== CTHT_0022040 (Signal recognition particle receptor subunit beta) in Chaetomium thermophilum ==

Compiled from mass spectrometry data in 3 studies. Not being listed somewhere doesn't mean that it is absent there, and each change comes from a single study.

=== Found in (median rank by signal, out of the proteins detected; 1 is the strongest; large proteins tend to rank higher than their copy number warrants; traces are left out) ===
  cultured cells: #2000 of 5000 (1 study)
  mycelium: #2300 of 3700 (1 study)

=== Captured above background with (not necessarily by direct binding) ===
  SND3-TwinStrep/CCDC47-FLAG pull-down vs wild-type control pull-down, both in the ribosome-pellet fraction [ribosome-pellet fraction of anti-FLAG pull-downs from Chaetomium thermophilum membranes]: quantified only in SND3/CCDC47 pellet (n=4)